Proteome of primary mouse liver sinusoidal endothelial cells in short-term culture (1 to 260 of 6509)

Liver sinusoidal endothelial cells line the liver's smallest blood vessels and act as scavengers that clear waste macromolecules from the blood. They were isolated from C57BL/6J mouse livers by enzyme perfusion and enriched with CD146 antibody beads. The cells were then grown on fibronectin in serum-free AIM-V medium at low oxygen for 1, 10 or 48 hours, some with the synthetic glucocorticoid dexamethasone. This profile combines all of those culture times and treatments.

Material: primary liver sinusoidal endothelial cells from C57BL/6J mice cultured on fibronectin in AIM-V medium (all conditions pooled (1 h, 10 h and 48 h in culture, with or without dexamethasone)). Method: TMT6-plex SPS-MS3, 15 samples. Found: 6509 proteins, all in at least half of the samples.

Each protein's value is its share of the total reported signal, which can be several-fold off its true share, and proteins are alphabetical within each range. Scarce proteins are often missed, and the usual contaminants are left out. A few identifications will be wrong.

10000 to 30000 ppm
• Actb – Actin, cytoplasmic 1
• H2bc7/H2bc12/Hist1h2bp/… – Histone H2B type 1-F/J/L
• H4c1 – Histone H4

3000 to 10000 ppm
• Acta1/Actc1/Actg2/… – Actin, alpha skeletal muscle
• Anxa5 – Annexin A5
• Ap1b1 – AP-1 complex subunit beta-1
• Ap2a2 – AP-2 complex subunit alpha-2
• Cltc – Clathrin heavy chain 1
• Dpp4 – Dipeptidyl peptidase 4
• Dync1h1 – Cytoplasmic dynein 1 heavy chain 1
• Eef1a1 – Elongation factor 1-alpha 1
• Ehd3 – EH domain-containing protein 3
• Flnb – Filamin-B
• H1-3 – Histone H1.3
• H3c1 – Histone H3.1
• Hspa5 – Endoplasmic reticulum chaperone BiP
• Hspa8 – Heat shock cognate 71 kDa protein
• Mrc1 – Macrophage mannose receptor 1
• Msn – Moesin
• Myh9 – Myosin-9
• Pdia3 – Protein disulfide-isomerase A3
• Pkm – Pyruvate kinase PKM
• Sptan1 – Spectrin alpha chain, non-erythrocytic 1
• Sptbn1 – Spectrin beta chain, non-erythrocytic 1
• Tln1 – Talin-1
• Tmsb4x – Thymosin beta-4
• Tuba1c – Tubulin alpha-1C chain
• Tubb4b – Tubulin beta-4B chain
• Vcl – Vinculin

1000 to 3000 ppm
• Actn4 – Alpha-actinin-4
• Ahcy – Adenosylhomocysteinase
• Ahnak – AHNAK nucleoprotein
• Akap12 – A-kinase anchor protein 12
• Akr1a1 – Aldo-keto reductase family 1 member A1
• Aldh2 – Aldehyde dehydrogenase, mitochondrial
• Aldoa – Fructose-bisphosphate aldolase A
• Anxa2 – Annexin A2
• Ap2m1 – AP-2 complex subunit mu
• Arhgdia – Rho GDP-dissociation inhibitor 1
• Atp1a1 – Sodium/potassium-transporting ATPase subunit alpha-1
• Atp5f1a – ATP synthase F(1) complex subunit alpha, mitochondrial
• Atp5f1b – ATP synthase F(1) complex catalytic subunit beta, mitochondrial
• Calr – Calreticulin
• Canx – Calnexin
• Cap1 – Adenylyl cyclase-associated protein 1
• Cat – Catalase
• Cavin2 – Caveolae-associated protein 2
• Cdc42 – Cell division control protein 42 homolog
• Cfl1 – Cofilin-1
• Chd2 – Chromodomain-helicase-DNA-binding protein 2
• Cps1 – Carbamoyl-phosphate synthase [ammonia], mitochondrial
• Ctsh – Pro-cathepsin H
• Cyb5r3 – NADH-cytochrome b5 reductase 3
• Cyp4b1 – Cytochrome P450 4B1
• Dpysl2 – Dihydropyrimidinase-related protein 2
• Dysf – Dysferlin
• Eea1 – Early endosome antigen 1
• Eef2 – Elongation factor 2
• Eif4a1 – Eukaryotic initiation factor 4A-I
• Eno1 – Alpha-enolase
• Enpep – Glutamyl aminopeptidase
• Epb41l2 – Band 4.1-like protein 2
• Fabp4 – Fatty acid-binding protein, adipocyte
• Fabp5 – Fatty acid-binding protein 5
• Fermt2 – Fermitin family homolog 2
• Flna – Filamin-A
• Fscn1 – Fascin
• Ftl1 – Ferritin light chain 1
• Gapdh – Glyceraldehyde-3-phosphate dehydrogenase
• Gdi2 – Rab GDP dissociation inhibitor beta
• Gimap4 – GTPase IMAP family member 4
• Glud1 – Glutamate dehydrogenase 1, mitochondrial
• Gstm2 – Glutathione S-transferase Mu 2
• Gvin1 – GTPase, very large interferon inducible 1
• H1-0 – Histone H1.0
• H2ax – Histone H2AX
• Hnrnpa2b1 – Heterogeneous nuclear ribonucleoproteins A2/B1
• Hnrnpl – Heterogeneous nuclear ribonucleoprotein L
• Hnrnpm – Heterogeneous nuclear ribonucleoprotein M
• Hnrnpu – Heterogeneous nuclear ribonucleoprotein U
• Hsp90ab1 – Heat shock protein HSP 90-beta
• Hsp90b1 – Endoplasmin
• Hspa4 – Heat shock 70 kDa protein 4
• Hspa9 – Stress-70 protein, mitochondrial
• Icam1 – Intercellular adhesion molecule 1
• Idh1 – Isocitrate dehydrogenase [NADP] cytoplasmic
• Itgb1 – Integrin beta-1
• Ldha – L-lactate dehydrogenase A chain
• Lgals1 – Galectin-1
• Lmnb1 – Lamin-B1
• Lta4h – Leukotriene A-4 hydrolase
• Macf1 – Microtubule-actin cross-linking factor 1, isoforms 1/2/3/4
• Map4 – Microtubule-associated protein 4
• Mdh2 – Malate dehydrogenase, mitochondrial
• Myl6 – Myosin light polypeptide 6
• Myo1c – Unconventional myosin-Ic
• Naglu – Alpha-N-acetylglucosaminidase
• Ncl – Nucleolin
• P4hb – Protein disulfide-isomerase
• Pdia4 – Protein disulfide-isomerase A4
• Pfn1 – Profilin-1
• Pgk1 – Phosphoglycerate kinase 1
• Pgm2 – Phosphopentomutase
• Plec – Plectin
• Pls3 – Plastin-3
• Ppia – Peptidyl-prolyl cis-trans isomerase A
• Ppib – Peptidyl-prolyl cis-trans isomerase B
• Prdx1 – Peroxiredoxin-1
• Psap – Prosaposin
• Psme1 – Proteasome activator complex subunit 1
• Rab1a – small monomeric GTPase
• Rdx – Radixin
• Rhog – Rho-related GTP-binding protein RhoG
• Rnf213 – E3 ubiquitin-protein ligase RNF213
• Rps27a – Ubiquitin-ribosomal protein eS31 fusion protein
• Rps3 – Small ribosomal subunit protein uS3
• Rps3a – Small ribosomal subunit protein eS1
• Rrbp1 – Ribosome-binding protein 1
• Samhd1 – Deoxynucleoside triphosphate triphosphohydrolase SAMHD1
• Septin7 – Septin-7
• Septin9 – Septin-9
• Serpinb6 – Serpin B6
• Snx2 – Sorting nexin-2
• Snx5 – Sorting nexin-5
• Sod1 – Superoxide dismutase [Cu-Zn]
• Sod2 – Superoxide dismutase [Mn], mitochondrial
• Stab2 – Stabilin-2
• Stip1 – Stress-induced-phosphoprotein 1
• Tagln2 – Transgelin-2
• Taldo1 – Transaldolase
• Tgm2 – Protein-glutamine gamma-glutamyltransferase 2
• Tjp1 – Zona occludens protein 1
• Tkt – Transketolase
• Tpm3-rs7 – Tropomyosin 3, related sequence 7
• Txn – Thioredoxin
• Uba1 – Ubiquitin-like modifier-activating enzyme 1
• Vcp – Transitional endoplasmic reticulum ATPase
• Vim – Vimentin
• Wdr1 – WD repeat-containing protein 1
• Ywhae – 14-3-3 protein epsilon
• Ywhaz – 14-3-3 protein zeta/delta

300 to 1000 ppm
• Acaa2 – 3-ketoacyl-CoA thiolase, mitochondrial
• Aco2 – Aconitate hydratase, mitochondrial
• Actr3 – Actin-related protein 3
• Ada – Adenosine deaminase
• Adgrf5 – Adhesion G protein-coupled receptor F5
• Akr1b1 – Aldo-keto reductase family 1 member B1
• Akr1b8 – Aldose reductase-related protein 2
• Anp32a – Acidic leucine-rich nuclear phosphoprotein 32 family member A
• Anxa6 – Annexin
• Ap2a1 – AP-2 complex subunit alpha-1
• Arhgdib – Rho GDP-dissociation inhibitor 2
• Arpc2 – Actin-related protein 2/3 complex subunit 2
• Asah1 – Acid ceramidase
• Ass1 – Argininosuccinate synthase
• Calu – Calumenin
• Capn2 – Calpain-2 catalytic subunit
• Capzb – F-actin-capping protein subunit beta
• Ccdc88a – Girdin
• Cct8 – T-complex protein 1 subunit theta
• Cdh5 – Cadherin-5
• Cemip2 – Cell surface hyaluronidase
• Ckap4 – Cytoskeleton-associated protein 4
• Clic4 – Chloride intracellular channel protein 4
• Clta – Clathrin light chain A
• Cmpk2 – UMP-CMP kinase 2, mitochondrial
• Copa – Coatomer subunit alpha
• Coro1c – Coronin-1C
• Cotl1 – Coactosin-like protein
• Cox5a – Cytochrome c oxidase subunit 5A, mitochondrial
• Crip2 – Cysteine-rich protein 2
• Ctnna1 – Catenin alpha-1
• Ctnnb1 – Catenin beta-1
• Ctnnd1 – Catenin delta-1
• Ctsa – Lysosomal protective protein
• Ctsd – Cathepsin D
• Cttn – Src substrate cortactin
• Cyb5a – Cytochrome b5
• Dars1 – Aspartate--tRNA ligase, cytoplasmic
• Ddah2 – Putative hydrolase DDAH2
• Ddx3x/D1Pas1 – ATP-dependent RNA helicase DDX3X
• Ddx5 – Probable ATP-dependent RNA helicase DDX5
• Dnm2 – Dynamin-2
• Dpysl3 – Dihydropyrimidinase-related protein 3
• Dstn – Destrin
• Eef1g – Elongation factor 1-gamma
• Eif3a – Eukaryotic translation initiation factor 3 subunit A
• Eif4b – Eukaryotic translation initiation factor 4B
• Esd – S-formylglutathione hydrolase
• Gatm – Glycine amidinotransferase, mitochondrial
• Gns – N-acetylglucosamine-6-sulfatase
• Gstm1 – Glutathione S-transferase Mu 1
• H1-5 – Histone H1.5
• Hadha – Trifunctional enzyme subunit alpha, mitochondrial
• Hdgf – Hepatoma-derived growth factor
• Hdlbp – Vigilin
• Hexa – Beta-hexosaminidase subunit alpha
• Hexb – Beta-hexosaminidase subunit beta
• Hint1 – Adenosine 5'-monophosphoramidase HINT1
• Hnrnpc – Heterogeneous nuclear ribonucleoproteins C1/C2
• Hnrnpd – Heterogeneous nuclear ribonucleoprotein D
• Hnrnpk – Heterogeneous nuclear ribonucleoprotein K
• Hpcal1 – Hippocalcin-like protein 1
• Ifi47 – GTP-binding protein
• Ifit3 – Interferon-induced protein with tetratricopeptide repeats 3
• Il16 – Pro-interleukin-16
• Immt – MICOS complex subunit Mic60
• Iqgap1 – Ras GTPase-activating-like protein IQGAP1
• Iqgap2 – Ras GTPase-activating-like protein IQGAP2
• Itga1 – Integrin alpha-1
• Jak1 – Tyrosine-protein kinase JAK1
• Khsrp – Far upstream element-binding protein 2
• Kif5b – Kinesin-1 heavy chain
• Lcp1 – Plastin-2
• Lmnb2 – Lamin-B2
• Mdh1 – Malate dehydrogenase, cytoplasmic
• Mvp – Major vault protein
• Myo18a – Unconventional myosin-XVIIIa
• Nampt – Nicotinamide phosphoribosyltransferase
• Nherf2 – Na(+)/H(+) exchange regulatory cofactor NHE-RF2
• Nme2 – Nucleoside diphosphate kinase B
• Pdcd6ip – Programmed cell death 6-interacting protein
• Pde2a – cGMP-dependent 3',5'-cyclic phosphodiesterase
• Pitpna – Phosphatidylinositol transfer protein alpha isoform
• Pnp – Purine nucleoside phosphorylase
• Prdx4 – Peroxiredoxin-4
• Prpf8 – Pre-mRNA-processing-splicing factor 8
• Pura – Transcriptional activator protein Pur-alpha
• Rab11b – Ras-related protein Rab-11B
• Rab7a – Ras-related protein Rab-7a
• Rap1b – Ras-related protein Rap-1b
• Rigi – Antiviral innate immune response receptor RIG-I
• Rpl5 – Large ribosomal subunit protein uL18
• Rpn1 – Dolichyl-diphosphooligosaccharide--protein glycosyltransferase subunit 1
• Rps4x – Small ribosomal subunit protein eS4
• Rps7 – Small ribosomal subunit protein eS7
• Scp2 – Sterol carrier protein 2
• Sdha – Succinate dehydrogenase [ubiquinone] flavoprotein subunit, mitochondrial
• Sdhb – Succinate dehydrogenase [ubiquinone] iron-sulfur subunit, mitochondrial
• Sec31a – Protein transport protein Sec31A
• Slc25a5 – ADP/ATP translocase 2
• Slk – STE20-like serine/threonine-protein kinase
• Smc1a – Structural maintenance of chromosomes protein 1A
• Snrnp200 – U5 small nuclear ribonucleoprotein 200 kDa helicase
• Snx3 – Sorting nexin-3
• Snx6 – Sorting nexin-6
• Stab1 – Stabilin-1
• Stat1 – Signal transducer and activator of transcription 1
• Tcp1 – T-complex protein 1 subunit alpha
• Tns1 – Tensin-1
• Tpr – Nucleoprotein TPR
• Uggt1 – UDP-glucose:glycoprotein glucosyltransferase 1
• Uox – Uricase
• Uqcrc1 – Cytochrome b-c1 complex subunit 1, mitochondrial
• Uqcrc2 – Cytochrome b-c1 complex subunit 2, mitochondrial
• Utrn – Utrophin
• Vps35 – Vacuolar protein sorting-associated protein 35
• Vwa5a – von Willebrand factor A domain-containing protein 5A
• Wars1 – Tryptophan--tRNA ligase, cytoplasmic
• Xdh – Xanthine dehydrogenase/oxidase

Besides the usual histones, cytoskeletal and chaperone proteins, the most abundant proteins include the mannose receptor Mrc1, stabilin-2 and EHD3, which are characteristic of sinusoidal endothelium. Clathrin heavy chain and the AP-2 and AP-1 adaptor subunits also rank high, in line with the cells' very active endocytosis. Because the profile pools fresh and longer-cultured cells, it mixes in-tissue features with culture-induced changes. Values are each protein's share of the total signal, not absolute amounts. The 15 samples are five culture conditions measured on 3 biological replicates, each pooled from 4–5 mice.